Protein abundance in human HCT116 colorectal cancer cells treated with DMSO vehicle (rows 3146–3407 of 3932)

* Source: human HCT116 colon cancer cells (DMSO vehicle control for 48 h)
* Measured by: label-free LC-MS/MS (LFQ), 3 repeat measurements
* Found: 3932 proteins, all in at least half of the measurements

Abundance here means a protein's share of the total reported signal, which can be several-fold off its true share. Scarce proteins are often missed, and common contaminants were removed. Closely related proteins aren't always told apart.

* POGLUT3 – Protein O-glucosyltransferase 3 — 11 ppm
* NR2C2AP – Nuclear receptor 2C2-associated protein — 11 ppm
* SENP3 – Sentrin-specific protease 3 — 11 ppm
* GGA2 – ADP-ribosylation factor-binding protein GGA2 — 11 ppm
* TBCC – Tubulin-specific chaperone C — 11 ppm
* TACC3 – Transforming acidic coiled-coil-containing protein 3 — 11 ppm
* BPNT2 – Golgi-resident adenosine 3',5'-bisphosphate 3'-phosphatase — 11 ppm
* APP – Amyloid-beta precursor protein — 11 ppm
* DDX51 – ATP-dependent RNA helicase DDX51 — 11 ppm
* EPS15 – Epidermal growth factor receptor substrate 15 — 11 ppm
* MAPRE2 – Microtubule-associated protein RP/EB family member 2 — 11 ppm
* SLC39A14 – Metal cation symporter ZIP14 — 11 ppm
* CDK5 – Cyclin-dependent kinase 5 — 11 ppm
* ALDH4A1 – Delta-1-pyrroline-5-carboxylate dehydrogenase, mitochondrial — 11 ppm
* CC2D1A – Coiled-coil and C2 domain-containing protein 1A — 11 ppm
* ABLIM1 – Actin-binding LIM protein 1 — 11 ppm
* ASPSCR1 – Tether containing UBX domain for GLUT4 — 11 ppm
* SCOC – Short coiled-coil protein — 11 ppm
* ORC5 – Origin recognition complex subunit 5 — 11 ppm
* CFAP298 – Cilia- and flagella-associated protein 298 — 11 ppm
* OSBPL9 – Oxysterol-binding protein-related protein 9 — 11 ppm
* RAB5B – Ras-related protein Rab-5B — 11 ppm
* FADD – FAS-associated death domain protein — 11 ppm
* RAB3A – Ras-related protein Rab-3A — 11 ppm
* IKBIP – Inhibitor of nuclear factor kappa-B kinase-interacting protein — 11 ppm
* TFB1M – Dimethyladenosine transferase 1, mitochondrial — 11 ppm
* ATG4B – Cysteine protease ATG4B — 11 ppm
* USP48 – Ubiquitin carboxyl-terminal hydrolase 48 — 11 ppm
* EXOC7 – Exocyst complex component 7 — 11 ppm
* WAC – WW domain-containing adapter protein with coiled-coil — 11 ppm
* MRPL42 – Large ribosomal subunit protein mL42 — 11 ppm
* DPH5 – Diphthine methyl ester synthase — 11 ppm
* TRAFD1 – TRAF-type zinc finger domain-containing protein 1 — 11 ppm
* NFXL1 – NF-X1-type zinc finger protein NFXL1 — 11 ppm
* SLC27A2 – Long-chain fatty acid transport protein 2 — 11 ppm
* C1orf52 – UPF0690 protein C1orf52 — 11 ppm
* EXOC1 – Exocyst complex component 1 — 11 ppm
* GPRC5A – Retinoic acid-induced protein 3 — 11 ppm
* LRSAM1 – E3 ubiquitin-protein ligase LRSAM1 — 11 ppm
* VPS36 – Vacuolar protein-sorting-associated protein 36 — 11 ppm
* EARS2 – Nondiscriminating glutamyl-tRNA synthetase EARS2, mitochondrial — 11 ppm
* UBFD1 – Ubiquitin domain-containing protein UBFD1 — 11 ppm
* ZC3HAV1L – Zinc finger CCCH-type antiviral protein 1-like — 11 ppm
* VAMP7 – Vesicle-associated membrane protein 7 — 11 ppm
* POFUT1 – GDP-fucose protein O-fucosyltransferase 1 — 11 ppm
* DGAT1 – Diacylglycerol O-acyltransferase 1 — 11 ppm
* CSTF2T – Cleavage stimulation factor subunit 2 tau variant — 11 ppm
* BCL7C – B-cell CLL/lymphoma 7 protein family member C — 11 ppm
* CWC15 – Spliceosome-associated protein CWC15 homolog — 11 ppm
* MAZ – Myc-associated zinc finger protein — 11 ppm
* FOXK2 – Forkhead box protein K2 — 11 ppm
* CNOT10 – CCR4-NOT transcription complex subunit 10 — 11 ppm
* IREB2 – Iron-responsive element-binding protein 2 — 11 ppm
* ZC3H4 – Zinc finger CCCH domain-containing protein 4 — 11 ppm
* RBP7 – Retinoid-binding protein 7 — 11 ppm
* CSNK1D/CSNK1E – Casein kinase I isoform delta — 11 ppm
* NFYC – Nuclear transcription factor Y subunit gamma — 11 ppm
* WDR45B – WD repeat domain phosphoinositide-interacting protein 3 — 11 ppm
* WIZ – Protein Wiz — 11 ppm
* AKT1 – RAC-alpha serine/threonine-protein kinase — 11 ppm
* SRC – Proto-oncogene tyrosine-protein kinase Src — 11 ppm
* TFB2M – Dimethyladenosine transferase 2, mitochondrial — 11 ppm
* DNAJC17 – DnaJ homolog subfamily C member 17 — 11 ppm
* ERMP1 – Endoplasmic reticulum metallopeptidase 1 — 11 ppm
* IRGQ – Immunity-related GTPase family Q protein — 11 ppm
* GRK2 – Beta-adrenergic receptor kinase 1 — 11 ppm
* GLMN – Glomulin — 10 ppm
* TMT1B – Thiol S-methyltransferase TMT1B — 10 ppm
* TRAM1 – Translocating chain-associated membrane protein 1 — 10 ppm
* MNAT1 – CDK-activating kinase assembly factor MAT1 — 10 ppm
* DUSP23 – Dual specificity protein phosphatase 23 — 10 ppm
* AAK1 – AP2-associated protein kinase 1 — 10 ppm
* DEF6 – Differentially expressed in FDCP 6 homolog — 10 ppm
* SHC1 – SHC-transforming protein 1 — 10 ppm
* PIP4K2A – Phosphatidylinositol 5-phosphate 4-kinase type-2 alpha — 10 ppm
* NCS1 – Neuronal calcium sensor 1 — 10 ppm
* SPC25 – Kinetochore protein Spc25 — 10 ppm
* TIMM23/TIMM23B – Mitochondrial import inner membrane translocase subunit Tim23 — 10 ppm
* BRCC3 – Lys-63-specific deubiquitinase BRCC36 — 10 ppm
* NACC1 – Nucleus accumbens-associated protein 1 — 10 ppm
* RNASEH2A – Ribonuclease H2 subunit A — 10 ppm
* HSD17B8 – (3R)-3-hydroxyacyl-CoA dehydrogenase — 10 ppm
* SH3GLB1 – Endophilin-B1 — 10 ppm
* PURB – Transcriptional regulator protein Pur-beta — 10 ppm
* TRMT5 – tRNA (guanine(37)-N(1))-methyltransferase — 10 ppm
* PHIP – PH-interacting protein — 10 ppm
* RPS6KB1 – Ribosomal protein S6 kinase beta-1 — 10 ppm
* WASHC5 – WASH complex subunit 5 — 10 ppm
* OSBPL11 – Oxysterol-binding protein-related protein 11 — 10 ppm
* ZC3H13 – Zinc finger CCCH domain-containing protein 13 — 10 ppm
* ARMC10 – Armadillo repeat-containing protein 10 — 10 ppm
* EIF4E2 – Eukaryotic translation initiation factor 4E type 2 — 10 ppm
* GPX4 – Phospholipid hydroperoxide glutathione peroxidase GPX4 — 10 ppm
* IRF2BP1 – Interferon regulatory factor 2-binding protein 1 — 10 ppm
* YRDC – Threonylcarbamoyl-AMP synthase — 10 ppm
* UQCC1 – Ubiquinol-cytochrome c reductase complex assembly factor 1 — 10 ppm
* PRNP – Major prion protein — 10 ppm
* PRKAG1 – 5'-AMP-activated protein kinase subunit gamma-1 — 10 ppm
* INTS9 – Integrator complex subunit 9 — 10 ppm
* BPTF – Nucleosome-remodeling factor subunit BPTF — 10 ppm
* EIF1AD – Probable RNA-binding protein EIF1AD — 10 ppm
* PML – Protein PML — 10 ppm
* ZMYM3 – Zinc finger MYM-type protein 3 — 10 ppm
* NFATC2IP – NFATC2-interacting protein — 10 ppm
* ARMCX3 – Armadillo repeat-containing X-linked protein 3 — 10 ppm
* ARL2BP – ADP-ribosylation factor-like protein 2-binding protein — 10 ppm
* CDKN2AIPNL – CDKN2AIP N-terminal-like protein — 10 ppm
* RNF2 – E3 ubiquitin-protein ligase RING2 — 10 ppm
* STX5 – Syntaxin-5 — 10 ppm
* CXADR – Coxsackievirus and adenovirus receptor — 10 ppm
* MTARC1 – Mitochondrial amidoxime-reducing component 1 — 10 ppm
* PPM1A – Protein phosphatase 1A — 10 ppm
* PLBD2 – Putative phospholipase B-like 2 — 10 ppm
* DUSP12 – Dual specificity protein phosphatase 12 — 10 ppm
* DOCK7 – Dedicator of cytokinesis protein 7 — 10 ppm
* ANAPC1 – Anaphase-promoting complex subunit 1 — 10 ppm
* GPN3 – GPN-loop GTPase 3 — 9.9 ppm
* CTH – Cystathionine gamma-lyase — 9.9 ppm
* PALM2AKAP2 – PALM2-AKAP2 fusion protein — 9.9 ppm
* SLC39A7 – Zinc transporter SLC39A7 — 9.9 ppm
* NDC1 – Nucleoporin NDC1 — 9.9 ppm
* PLAUR – Urokinase plasminogen activator surface receptor — 9.9 ppm
* MRE11 – Double-strand break repair protein MRE11 — 9.9 ppm
* TBC1D10B – TBC1 domain family member 10B — 9.9 ppm
* POLR3A – DNA-directed RNA polymerase III subunit RPC1 — 9.8 ppm
* CEP131 – Centrosomal protein of 131 kDa — 9.8 ppm
* WDR70 – WD repeat-containing protein 70 — 9.8 ppm
* KIAA2013 – Uncharacterized protein KIAA2013 — 9.8 ppm
* CPNE7 – Copine-7 — 9.8 ppm
* KIAA1143 – Uncharacterized protein KIAA1143 — 9.8 ppm
* SP3 – Transcription factor Sp3 — 9.7 ppm
* BABAM1 – BRISC and BRCA1-A complex member 1 — 9.7 ppm
* LTV1 – Protein LTV1 homolog — 9.7 ppm
* UBE2G1 – Ubiquitin-conjugating enzyme E2 G1 — 9.7 ppm
* TFIP11 – Tuftelin-interacting protein 11 — 9.7 ppm
* RRP36 – Ribosomal RNA processing protein 36 homolog — 9.7 ppm
* ERGIC2 – Endoplasmic reticulum-Golgi intermediate compartment protein 2 — 9.7 ppm
* COG7 – Conserved oligomeric Golgi complex subunit 7 — 9.6 ppm
* HIP1 – Huntingtin-interacting protein 1 — 9.6 ppm
* NUDT19 – Acyl-coenzyme A diphosphatase NUDT19 — 9.6 ppm
* PARS2 – Probable proline--tRNA ligase, mitochondrial — 9.6 ppm
* LRRC1 – Leucine-rich repeat-containing protein 1 — 9.6 ppm
* UFSP2 – Ufm1-specific protease 2 — 9.6 ppm
* ATG5 – Autophagy protein 5 — 9.6 ppm
* COQ9 – Ubiquinone biosynthesis protein COQ9, mitochondrial — 9.6 ppm
* MLF2 – Myeloid leukemia factor 2 — 9.5 ppm
* SEPTIN8 – Septin-8 — 9.5 ppm
* RRM2B – Ribonucleoside-diphosphate reductase subunit M2 B — 9.5 ppm
* METTL15 – 12S rRNA N(4)-cytidine methyltransferase METTL15 — 9.5 ppm
* SHOC2 – Leucine-rich repeat protein SHOC-2 — 9.5 ppm
* NUB1 – NEDD8 ultimate buster 1 — 9.5 ppm
* CCDC9 – Coiled-coil domain-containing protein 9 — 9.5 ppm
* DERPC – Decreased expression in renal and prostate cancer protein — 9.5 ppm
* VKORC1L1 – Vitamin K epoxide reductase complex subunit 1-like protein 1 — 9.5 ppm
* EXOC5 – Exocyst complex component 5 — 9.5 ppm
* MRPS15 – Small ribosomal subunit protein uS15m — 9.4 ppm
* COG4 – Conserved oligomeric Golgi complex subunit 4 — 9.4 ppm
* HDAC6 – Protein deacetylase HDAC6 — 9.4 ppm
* ARMC1 – Armadillo repeat-containing protein 1 — 9.4 ppm
* STBD1 – Starch-binding domain-containing protein 1 — 9.4 ppm
* PGGT1B – Geranylgeranyl transferase type-1 subunit beta — 9.4 ppm
* RELCH – RAB11-binding protein RELCH — 9.3 ppm
* AUH – Methylglutaconyl-CoA hydratase, mitochondrial — 9.3 ppm
* VPS35L – VPS35 endosomal protein-sorting factor-like — 9.3 ppm
* SCAF11 – Protein SCAF11 — 9.3 ppm
* TIMM8B – Mitochondrial import inner membrane translocase subunit Tim8 B — 9.3 ppm
* UBE2A – Ubiquitin-conjugating enzyme E2 A — 9.3 ppm
* TPM1 – Tropomyosin alpha-1 chain — 9.3 ppm
* BCAR1 – Breast cancer anti-estrogen resistance protein 1 — 9.3 ppm
* SSH3 – Protein phosphatase Slingshot homolog 3 — 9.3 ppm
* COG3 – Conserved oligomeric Golgi complex subunit 3 — 9.3 ppm
* PLEK2 – Pleckstrin-2 — 9.2 ppm
* PIP4K2B – Phosphatidylinositol 5-phosphate 4-kinase type-2 beta — 9.2 ppm
* KIFC1 – Kinesin-like protein KIFC1 — 9.2 ppm
* NOM1 – Nucleolar MIF4G domain-containing protein 1 — 9.2 ppm
* AURKB – Aurora kinase B — 9.2 ppm
* SLC4A7 – Sodium bicarbonate cotransporter 3 — 9.1 ppm
* MED20 – Mediator of RNA polymerase II transcription subunit 20 — 9.1 ppm
* FKBP15 – FK506-binding protein 15 — 9.1 ppm
* SH2D4A – SH2 domain-containing protein 4A — 9.1 ppm
* ORC2 – Origin recognition complex subunit 2 — 9.1 ppm
* CDC16 – Cell division cycle protein 16 homolog — 9.1 ppm
* CETN3 – Centrin-3 — 9.1 ppm
* TP53I11 – Tumor protein p53-inducible protein 11 — 9.1 ppm
* LPCAT3 – Lysophospholipid acyltransferase 5 — 9.1 ppm
* METTL14 – N(6)-adenosine-methyltransferase non-catalytic subunit METTL14 — 9.1 ppm
* FASTKD2 – FAST kinase domain-containing protein 2, mitochondrial — 9 ppm
* ATPAF2 – ATP synthase mitochondrial F1 complex assembly factor 2 — 9 ppm
* FERMT1 – Fermitin family homolog 1 — 9 ppm
* NT5E – 5'-nucleotidase — 9 ppm
* PIGS – GPI-anchor transamidase component PIGS — 9 ppm
* SMYD3 – Histone-lysine N-methyltransferase SMYD3 — 9 ppm
* UGT8 – 2-hydroxyacylsphingosine 1-beta-galactosyltransferase — 9 ppm
* DCTN6 – Dynactin subunit 6 — 9 ppm
* SNX27 – Sorting nexin-27 — 9 ppm
* LAMC1 – Laminin subunit gamma-1 — 9 ppm
* NHERF2 – Na(+)/H(+) exchange regulatory cofactor NHE-RF2 — 8.9 ppm
* HIKESHI – Protein Hikeshi — 8.9 ppm
* FLAD1 – FAD synthase — 8.9 ppm
* TMEM41B – Transmembrane protein 41B — 8.9 ppm
* STX6 – Syntaxin-6 — 8.9 ppm
* SMARCA1 – SWI/SNF-related matrix-associated actin-dependent regulator of chromatin subfamily A member 1 — 8.9 ppm
* ABCC2 – ATP-binding cassette sub-family C member 2 — 8.9 ppm
* SPRYD4 – SPRY domain-containing protein 4 — 8.9 ppm
* BIN3 – Bridging integrator 3 — 8.9 ppm
* AKAP1 – A-kinase anchor protein 1, mitochondrial — 8.9 ppm
* MRPL52 – Large ribosomal subunit protein mL52 — 8.8 ppm
* GNPAT – Dihydroxyacetone phosphate acyltransferase — 8.8 ppm
* TRIAP1 – TP53-regulated inhibitor of apoptosis 1 — 8.8 ppm
* ORC4 – Origin recognition complex subunit 4 — 8.8 ppm
* CERS6 – Ceramide synthase 6 — 8.8 ppm
* NAA20 – N-alpha-acetyltransferase 20 — 8.8 ppm
* NUDT3 – Diphosphoinositol polyphosphate phosphohydrolase 1 — 8.8 ppm
* ANKMY2 – Ankyrin repeat and MYND domain-containing protein 2 — 8.8 ppm
* PSME3IP1 – PSME3-interacting protein — 8.8 ppm
* URI1 – Unconventional prefoldin RPB5 interactor 1 — 8.8 ppm
* MED23 – Mediator of RNA polymerase II transcription subunit 23 — 8.8 ppm
* TDP2 – Tyrosyl-DNA phosphodiesterase 2 — 8.7 ppm
* DVL2 – Segment polarity protein dishevelled homolog DVL-2 — 8.7 ppm
* ACAP2 – Arf-GAP with coiled-coil, ANK repeat and PH domain-containing protein 2 — 8.7 ppm
* SRBD1 – S1 RNA-binding domain-containing protein 1 — 8.7 ppm
* ERGIC3 – Endoplasmic reticulum-Golgi intermediate compartment protein 3 — 8.7 ppm
* THOC5 – THO complex subunit 5 — 8.7 ppm
* NT5DC3 – 5'-nucleotidase domain-containing protein 3 — 8.7 ppm
* MRPL35 – Large ribosomal subunit protein bL35m — 8.7 ppm
* SCARB1 – Scavenger receptor class B member 1 — 8.7 ppm
* RAI14 – Ankycorbin — 8.7 ppm
* UPF2 – Regulator of nonsense transcripts 2 — 8.7 ppm
* SLC30A7 – Zinc transporter 7 — 8.6 ppm
* PLD3 – 5'-3' exonuclease PLD3 — 8.6 ppm
* PEX19 – Peroxisomal biogenesis factor 19 — 8.6 ppm
* CTSL – Procathepsin L — 8.6 ppm
* ERI3 – ERI1 exoribonuclease 3 — 8.6 ppm
* APOO – MICOS complex subunit MIC26 — 8.6 ppm
* GLYR1 – Cytokine-like nuclear factor N-PAC — 8.6 ppm
* ARHGAP5 – Rho GTPase-activating protein 5 — 8.6 ppm
* MED1 – Mediator of RNA polymerase II transcription subunit 1 — 8.6 ppm
* CMTR1 – Cap-specific mRNA (nucleoside-2'-O-)-methyltransferase 1 — 8.5 ppm
* STXBP1 – Syntaxin-binding protein 1 — 8.5 ppm
* HSPA12A – Heat shock 70 kDa protein 12A — 8.5 ppm
* EED – Polycomb protein EED — 8.5 ppm
* UBE4B – Ubiquitin conjugation factor E4 B — 8.4 ppm
* ZFAND5 – AN1-type zinc finger protein 5 — 8.4 ppm
* WNK1 – Serine/threonine-protein kinase WNK1 — 8.4 ppm
* UPF3B – Regulator of nonsense transcripts 3B — 8.4 ppm
* COQ5 – 2-methoxy-6-polyprenyl-1,4-benzoquinol methylase, mitochondrial — 8.4 ppm
* PTGR2 – Prostaglandin reductase 2 — 8.4 ppm
* WBP4 – WW domain-binding protein 4 — 8.4 ppm
* ARHGEF5 – Rho guanine nucleotide exchange factor 5 — 8.4 ppm
* YTHDC2 – 3'-5' RNA helicase YTHDC2 — 8.4 ppm
* EPB41 – Protein 4.1 — 8.3 ppm
* RAB3B – Ras-related protein Rab-3B — 8.3 ppm
* KIF1C – Kinesin-like protein KIF1C — 8.3 ppm
* MRPL55 – Large ribosomal subunit protein mL55 — 8.3 ppm
* LYRM7 – Complex III assembly factor LYRM7 — 8.3 ppm
* CPNE2 – Copine-2 — 8.3 ppm
* PUDP – Pseudouridine-5'-phosphatase — 8.3 ppm
* FOXRED1 – FAD-dependent oxidoreductase domain-containing protein 1 — 8.3 ppm
* GSTZ1 – Maleylacetoacetate isomerase — 8.3 ppm
* CERT1 – Ceramide transfer protein — 8.3 ppm
* MID1 – E3 ubiquitin-protein ligase Midline-1 — 8.3 ppm
* KIF22 – Kinesin-like protein KIF22 — 8.3 ppm